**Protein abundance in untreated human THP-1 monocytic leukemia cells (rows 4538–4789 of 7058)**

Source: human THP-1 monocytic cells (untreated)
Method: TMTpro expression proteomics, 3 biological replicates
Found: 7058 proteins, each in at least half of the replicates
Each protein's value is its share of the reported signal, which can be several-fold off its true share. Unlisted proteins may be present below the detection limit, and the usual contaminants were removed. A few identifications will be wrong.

gene name,protein id,description,abundance (ppm)
FBXL6,Q8N531,F-box/LRR-repeat protein 6,5.8
EPHX1,P07099,Epoxide hydrolase 1,5.8
CWF19L2,Q2TBE0,CWF19-like protein 2,5.8
UBE3C,Q15386,Ubiquitin-protein ligase E3C,5.8
SUMF1,Q8NBK3,Formylglycine-generating enzyme,5.8
NEDD1,Q8NHV4,Protein NEDD1,5.8
YEATS2,Q9ULM3,YEATS domain-containing protein 2,5.8
RICTOR,Q6R327,Rapamycin-insensitive companion of mTOR,5.7
MED14,O60244,Mediator of RNA polymerase II transcription subunit 14,5.7
RFX1,P22670,MHC class II regulatory factor RFX1,5.7
F10,P00742,Coagulation factor X,5.7
ZBTB7A,O95365,Zinc finger and BTB domain-containing protein 7A,5.7
EIF1AY,O14602,"Eukaryotic translation initiation factor 1A, Y-chromosomal",5.7
NDUFA6,P56556,NADH dehydrogenase [ubiquinone] 1 alpha subcomplex subunit 6,5.7
CCNT1,O60563,Cyclin-T1,5.7
PRR14L,Q5THK1,Protein PRR14L,5.7
IMP4,Q96G21,U3 small nucleolar ribonucleoprotein protein IMP4,5.7
AGPAT3,Q9NRZ7,1-acyl-sn-glycerol-3-phosphate acyltransferase gamma,5.7
MSL2,Q9HCI7,E3 ubiquitin-protein ligase MSL2,5.7
C18orf21,Q32NC0,UPF0711 protein C18orf21,5.7
TASL,Q9HAI6,TLR adapter interacting with SLC15A4 on the lysosome,5.7
EEF1AKMT1,Q8WVE0,EEF1A lysine methyltransferase 1,5.7
DCAF8,Q5TAQ9,DDB1- and CUL4-associated factor 8,5.7
NCDN,Q9UBB6,Neurochondrin,5.7
GGNBP2,Q9H3C7,Gametogenetin-binding protein 2,5.7
MVB12B,Q9H7P6,Multivesicular body subunit 12B,5.7
TARBP2,Q15633,RISC-loading complex subunit TARBP2,5.7
ZBED1,O96006,E3 SUMO-protein ligase ZBED1,5.6
WDR11,Q9BZH6,WD repeat-containing protein 11,5.6
AK6,Q9Y3D8,Adenylate kinase isoenzyme 6,5.6
TANK,Q92844,TRAF family member-associated NF-kappa-B activator,5.6
NMRAL1,Q9HBL8,NmrA-like family domain-containing protein 1,5.6
CLCN7,P51798,H(+)/Cl(-) exchange transporter 7,5.6
COMMD1,Q8N668,COMM domain-containing protein 1,5.6
CEP250,Q9BV73,Centrosome-associated protein CEP250,5.6
MT1H,P80294,Metallothionein-1H,5.6
TSEN54,Q7Z6J9,tRNA-splicing endonuclease subunit Sen54,5.6
COMMD5,Q9GZQ3,COMM domain-containing protein 5,5.6
SBF1,O95248,Myotubularin-related protein 5,5.6
PCYOX1L,Q8NBM8,Prenylcysteine oxidase 1-like,5.6
IRF2,P14316,Interferon regulatory factor 2,5.6
CYB5B,O43169,Cytochrome b5 type B,5.6
SLX9,Q9NSI2,Ribosome biogenesis protein SLX9 homolog,5.6
UBAC1,Q9BSL1,Ubiquitin-associated domain-containing protein 1,5.6
BMI1,P35226,Polycomb complex protein BMI-1,5.6
RGS19,P49795,Regulator of G-protein signaling 19,5.6
CLPTM1,O96005,Putative lipid scramblase CLPTM1,5.6
SELENOK,Q9Y6D0,Selenoprotein K,5.6
DST,Q03001,Dystonin,5.6
STX6,O43752,Syntaxin-6,5.6
ARHGEF11,O15085,Rho guanine nucleotide exchange factor 11,5.6
NCOA3,Q9Y6Q9,Nuclear receptor coactivator 3,5.5
TRADD,Q15628,Tumor necrosis factor receptor type 1-associated DEATH domain protein,5.5
ABHD17B,Q5VST6,Alpha/beta hydrolase domain-containing protein 17B,5.5
ACSF3,Q4G176,"Malonate--CoA ligase ACSF3, mitochondrial",5.5
SNX4,O95219,Sorting nexin-4,5.5
ZBTB2,Q8N680,Zinc finger and BTB domain-containing protein 2,5.5
SEC61A1,P61619,Protein transport protein Sec61 subunit alpha isoform 1,5.5
CSNK1D,P48730,Casein kinase I isoform delta,5.5
ANAPC4,Q9UJX5,Anaphase-promoting complex subunit 4,5.5
DCAF12L1,Q5VU92,DDB1- and CUL4-associated factor 12-like protein 1,5.5
CRAT,P43155,Carnitine O-acetyltransferase,5.5
TRIM36,Q9NQ86,E3 ubiquitin-protein ligase TRIM36,5.5
C1orf174,Q8IYL3,UPF0688 protein C1orf174,5.5
DMXL2,Q8TDJ6,DmX-like protein 2,5.5
MCM3AP,O60318,Germinal-center associated nuclear protein,5.5
MAP3K2,Q9Y2U5,Mitogen-activated protein kinase kinase kinase 2,5.5
GCC1,Q96CN9,GRIP and coiled-coil domain-containing protein 1,5.5
WDR45,Q9Y484,WD repeat domain phosphoinositide-interacting protein 4,5.5
AGAP2,Q99490,"Arf-GAP with GTPase, ANK repeat and PH domain-containing protein 2",5.5
STING1,Q86WV6,Stimulator of interferon genes protein,5.5
ZNF614,Q8N883,Zinc finger protein 614,5.4
ASDURF,L0R819,ASNSD1 upstream open reading frame protein,5.4
RBL1,P28749,Retinoblastoma-like protein 1,5.4
MAP3K1,Q13233,Mitogen-activated protein kinase kinase kinase 1,5.4
TXNDC9,O14530,Thioredoxin domain-containing protein 9,5.4
TLE3,Q04726,Transducin-like enhancer protein 3,5.4
THADA,Q6YHU6,tRNA (32-2'-O)-methyltransferase regulator THADA,5.4
PAPSS1,O43252,Bifunctional 3'-phosphoadenosine 5'-phosphosulfate synthase 1,5.4
SMARCAL1,Q9NZC9,SWI/SNF-related matrix-associated actin-dependent regulator of chromatin subfamily A-like protein 1,5.4
POP7,O75817,Ribonuclease P protein subunit p20,5.4
NTPCR,Q9BSD7,Cancer-related nucleoside-triphosphatase,5.4
FIGNL1,Q6PIW4,Fidgetin-like protein 1,5.4
ACYP2,P14621,Acylphosphatase-2,5.4
GALE,Q14376,UDP-glucose 4-epimerase,5.4
CMC2,Q9NRP2,COX assembly mitochondrial protein 2 homolog,5.4
HSF1,Q00613,Heat shock factor protein 1,5.4
XPC,Q01831,DNA repair protein complementing XP-C cells,5.4
RNF25,Q96BH1,E3 ubiquitin-protein ligase RNF25,5.4
C2orf49,Q9BVC5,Ashwin,5.4
INTS7,Q9NVH2,Integrator complex subunit 7,5.4
DECR2,Q9NUI1,"Peroxisomal 2,4-dienoyl-CoA reductase [(3E)-enoyl-CoA-producing]",5.4
TOM1L1,O75674,TOM1-like protein 1,5.4
SIRPB1,O00241,Signal-regulatory protein beta-1,5.4
UBE2T,Q9NPD8,Ubiquitin-conjugating enzyme E2 T,5.4
TMEM59,Q9BXS4,Transmembrane protein 59,5.3
MRM2,Q9UI43,"rRNA methyltransferase 2, mitochondrial",5.3
NR2C2AP,Q86WQ0,Nuclear receptor 2C2-associated protein,5.3
RPAP2,Q8IXW5,Putative RNA polymerase II subunit B1 CTD phosphatase RPAP2,5.3
UBXN8,O00124,UBX domain-containing protein 8,5.3
DGCR8,Q8WYQ5,Microprocessor complex subunit DGCR8,5.3
DENND3,A2RUS2,DENN domain-containing protein 3,5.3
UBE2G1,P62253,Ubiquitin-conjugating enzyme E2 G1,5.3
MRPL10,Q7Z7H8,Large ribosomal subunit protein uL10m,5.3
ATP6AP1,Q15904,V-type proton ATPase subunit S1,5.3
RELCH,Q9P260,RAB11-binding protein RELCH,5.3
SERPINF1,P36955,Pigment epithelium-derived factor,5.3
NFYA,P23511,Nuclear transcription factor Y subunit alpha,5.3
NOL9,Q5SY16,Polynucleotide 5'-hydroxyl-kinase NOL9,5.3
URB2,Q14146,Unhealthy ribosome biogenesis protein 2 homolog,5.3
PPP2R5A,Q15172,Serine/threonine-protein phosphatase 2A 56 kDa regulatory subunit alpha isoform,5.3
ASXL2,Q76L83,Putative Polycomb group protein ASXL2,5.3
TSPAN14,Q8NG11,Tetraspanin-14,5.3
UBE2H,P62256,Ubiquitin-conjugating enzyme E2 H,5.3
DHX33,Q9H6R0,ATP-dependent RNA helicase DHX33,5.3
ZMYND11,Q15326,Zinc finger MYND domain-containing protein 11,5.2
MICAL3,Q7RTP6,[F-actin]-monooxygenase MICAL3,5.2
ABHD16A,O95870,Phosphatidylserine lipase ABHD16A,5.2
WEE1,P30291,Wee1-like protein kinase,5.2
UBE2Z,Q9H832,Ubiquitin-conjugating enzyme E2 Z,5.2
COMMD7,Q86VX2,COMM domain-containing protein 7,5.2
INTS5,Q6P9B9,Integrator complex subunit 5,5.2
SETD1B,Q9UPS6,Histone-lysine N-methyltransferase SETD1B,5.2
CD209,Q9NNX6,CD209 antigen,5.2
GLUD2,P49448,"Glutamate dehydrogenase 2, mitochondrial",5.2
TAB2,Q9NYJ8,TGF-beta-activated kinase 1 and MAP3K7-binding protein 2,5.2
POC1A,Q8NBT0,POC1 centriolar protein homolog A,5.2
PIAS1,O75925,E3 SUMO-protein ligase PIAS1,5.2
NIN,Q8N4C6,Ninein,5.2
DUSP23,Q9BVJ7,Dual specificity protein phosphatase 23,5.2
PRMT6,Q96LA8,Protein arginine N-methyltransferase 6,5.2
CSPP1,Q1MSJ5,Centrosome and spindle pole-associated protein 1,5.2
PRR12,Q9ULL5,Proline-rich protein 12,5.2
RPP40,O75818,Ribonuclease P protein subunit p40,5.2
USP22,Q9UPT9,Ubiquitin carboxyl-terminal hydrolase 22,5.2
ITGB1BP1,O14713,Integrin beta-1-binding protein 1,5.1
SLC16A7,O60669,Monocarboxylate transporter 2,5.1
ARPIN,Q7Z6K5,Arpin,5.1
PRAG1,Q86YV5,Inactive tyrosine-protein kinase PRAG1,5.1
CLP1,Q92989,Polyribonucleotide 5'-hydroxyl-kinase Clp1,5.1
TM9SF1,O15321,Transmembrane 9 superfamily member 1,5.1
ARHGAP30,Q7Z6I6,Rho GTPase-activating protein 30,5.1
SCRN2,Q96FV2,Secernin-2,5.1
LTN1,O94822,E3 ubiquitin-protein ligase listerin,5.1
MRPL54,Q6P161,Large ribosomal subunit protein mL54,5.1
NCF2,P19878,Neutrophil cytosol factor 2,5.1
VWA8,A3KMH1,von Willebrand factor A domain-containing protein 8,5.1
CUX2,O14529,Homeobox protein cut-like 2,5.1
ARIH2,O95376,E3 ubiquitin-protein ligase ARIH2,5.1
CISD3,P0C7P0,"CDGSH iron-sulfur domain-containing protein 3, mitochondrial",5.1
POLR2K,P53803,"DNA-directed RNA polymerases I, II, and III subunit RPABC4",5.1
ABCC4,O15439,ATP-binding cassette sub-family C member 4,5
FBXW11,Q9UKB1,F-box/WD repeat-containing protein 11,5
NOTCH2,Q04721,Neurogenic locus notch homolog protein 2,5
THEMIS2,Q5TEJ8,Protein THEMIS2,5
OGFRL1,Q5TC84,Opioid growth factor receptor-like protein 1,5
ZNF292,O60281,Zinc finger protein 292,5
ACTR5,Q9H9F9,Actin-related protein 5,5
HDAC5,Q9UQL6,Histone deacetylase 5,5
SENP3,Q9H4L4,Sentrin-specific protease 3,5
GET4,Q7L5D6,Golgi to ER traffic protein 4 homolog,5
POLR3E,Q9NVU0,DNA-directed RNA polymerase III subunit RPC5,5
MRPS16,Q9Y3D3,Small ribosomal subunit protein bS16m,5
RRAGC,Q9HB90,Ras-related GTP-binding protein C,5
FAR2,Q96K12,Fatty acyl-CoA reductase 2,5
MLYCD,O95822,"Malonyl-CoA decarboxylase, mitochondrial",5
HDHD5,Q9BXW7,Haloacid dehalogenase-like hydrolase domain-containing 5,5
MTSS2,Q765P7,Protein MTSS 2,5
DDHD2,O94830,Triacylglycerol hydrolase DDHD2,5
PIAS4,Q8N2W9,E3 SUMO-protein ligase PIAS4,5
NAA16,Q6N069,"N-alpha-acetyltransferase 16, NatA auxiliary subunit",5
TXNL4A,P83876,Thioredoxin-like protein 4A,5
KDM1B,Q8NB78,Lysine-specific histone demethylase 2,5
BAD,Q92934,Bcl2-associated agonist of cell death,5
INTS11,Q5TA45,Integrator complex subunit 11,5
NCOA6,Q14686,Nuclear receptor coactivator 6,5
NDE1,Q9NXR1,Nuclear distribution protein nudE homolog 1,5
WIPI2,Q9Y4P8,WD repeat domain phosphoinositide-interacting protein 2,5
CEP41,Q9BYV8,Centrosomal protein of 41 kDa,5
AZI2,Q9H6S1,5-azacytidine-induced protein 2,4.9
VPS39,Q96JC1,Vam6/Vps39-like protein,4.9
ZCCHC9,Q8N567,Zinc finger CCHC domain-containing protein 9,4.9
SARAF,Q96BY9,Store-operated calcium entry-associated regulatory factor,4.9
RPAP1,Q9BWH6,RNA polymerase II-associated protein 1,4.9
EXO1,Q9UQ84,Exonuclease 1,4.9
IRF9,Q00978,Interferon regulatory factor 9,4.9
REST,Q13127,RE1-silencing transcription factor,4.9
KLHL42,Q9P2K6,Kelch-like protein 42,4.9
BRI3BP,Q8WY22,BRI3-binding protein,4.9
HACL1,Q9UJ83,2-hydroxyacyl-CoA lyase 1,4.9
DSN1,Q9H410,Kinetochore-associated protein DSN1 homolog,4.9
STIM2,Q9P246,Stromal interaction molecule 2,4.9
NES,P48681,Nestin,4.9
CLEC16A,Q2KHT3,Protein CLEC16A,4.9
MIEF1,Q9NQG6,Mitochondrial dynamics protein MIEF1,4.9
UQCRH,P07919,"Cytochrome b-c1 complex subunit 6, mitochondrial",4.9
BLOC1S5,Q8TDH9,Biogenesis of lysosome-related organelles complex 1 subunit 5,4.9
ORC1,Q13415,Origin recognition complex subunit 1,4.9
FCGR2A,P12318,Low affinity immunoglobulin gamma Fc region receptor II-a,4.9
ARL2,P36404,ADP-ribosylation factor-like protein 2,4.9
MSL1,Q68DK7,Male-specific lethal 1 homolog,4.9
C1D,Q13901,Nuclear nucleic acid-binding protein C1D,4.9
METTL16,Q86W50,RNA N(6)-adenosine-methyltransferase METTL16,4.9
DHX57,Q6P158,Putative ATP-dependent RNA helicase DHX57,4.9
ARMCX3,Q9UH62,Armadillo repeat-containing X-linked protein 3,4.8
GATAD1,Q8WUU5,GATA zinc finger domain-containing protein 1,4.8
PDP1,Q9P0J1,"[Pyruvate dehydrogenase [acetyl-transferring]]-phosphatase 1, mitochondrial",4.8
TWSG1,Q9GZX9,Twisted gastrulation protein homolog 1,4.8
TRAF6,Q9Y4K3,TNF receptor-associated factor 6,4.8
EIF2AK4,Q9P2K8,eIF-2-alpha kinase GCN2,4.8
ELF2,Q15723,ETS-related transcription factor Elf-2,4.8
RABGGTB,P53611,Geranylgeranyl transferase type-2 subunit beta,4.8
FSTL1,Q12841,Follistatin-related protein 1,4.8
UBASH3B,Q8TF42,Ubiquitin-associated and SH3 domain-containing protein B,4.8
INTS8,Q75QN2,Integrator complex subunit 8,4.8
RABGEF1,Q9UJ41,Rab5 GDP/GTP exchange factor,4.8
SNAPIN,O95295,SNARE-associated protein Snapin,4.8
GNPTG,Q9UJJ9,N-acetylglucosamine-1-phosphotransferase subunit gamma,4.8
HLA-E,P13747,"HLA class I histocompatibility antigen, alpha chain E",4.8
LIN9,Q5TKA1,Protein lin-9 homolog,4.8
RCOR3,Q9P2K3,REST corepressor 3,4.8
POLR2I,P36954,DNA-directed RNA polymerase II subunit RPB9,4.8
PIK3CB,P42338,"Phosphatidylinositol 4,5-bisphosphate 3-kinase catalytic subunit beta isoform",4.8
RDH11,Q8TC12,Retinol dehydrogenase 11,4.8
UBXN6,Q9BZV1,UBX domain-containing protein 6,4.8
OGFOD2,Q6N063,2-oxoglutarate and iron-dependent oxygenase domain-containing protein 2,4.8
MPO,P05164,Myeloperoxidase,4.8
NEK6,Q9HC98,Serine/threonine-protein kinase Nek6,4.8
GSTZ1,O43708,Maleylacetoacetate isomerase,4.8
TNPO2,O14787,Transportin-2,4.8
ITCH,Q96J02,E3 ubiquitin-protein ligase Itchy homolog,4.8
RNF181,Q9P0P0,E3 ubiquitin-protein ligase RNF181,4.8
ENPP4,Q9Y6X5,Bis(5'-adenosyl)-triphosphatase ENPP4,4.8
PPP6R2,O75170,Serine/threonine-protein phosphatase 6 regulatory subunit 2,4.8
SHARPIN,Q9H0F6,Sharpin,4.8
NDRG2,Q9UN36,Protein NDRG2,4.7
OTX1,P32242,Homeobox protein OTX1,4.7
CDC45,O75419,Cell division control protein 45 homolog,4.7
DPP8,Q6V1X1,Dipeptidyl peptidase 8,4.7
CHIA,Q9BZP6,Acidic mammalian chitinase,4.7
SLC12A9,Q9BXP2,Solute carrier family 12 member 9,4.7
ABT1,Q9ULW3,Activator of basal transcription 1,4.7
ING4,Q9UNL4,Inhibitor of growth protein 4,4.7
RASAL2,Q9UJF2,Ras GTPase-activating protein nGAP,4.7
ZNRF2,Q8NHG8,E3 ubiquitin-protein ligase ZNRF2,4.7
CCDC174,Q6PII3,Coiled-coil domain-containing protein 174,4.7
YIF1A,O95070,Protein YIF1A,4.7
RNF166,Q96A37,E3 ubiquitin-protein ligase RNF166,4.7
PABIR1,Q96E09,PPP2R1A-PPP2R2A-interacting phosphatase regulator 1,4.7
PTCD1,O75127,"Pentatricopeptide repeat-containing protein 1, mitochondrial",4.7
TIMM17B,O60830,Mitochondrial import inner membrane translocase subunit Tim17-B,4.7
RB1CC1,Q8TDY2,RB1-inducible coiled-coil protein 1,4.7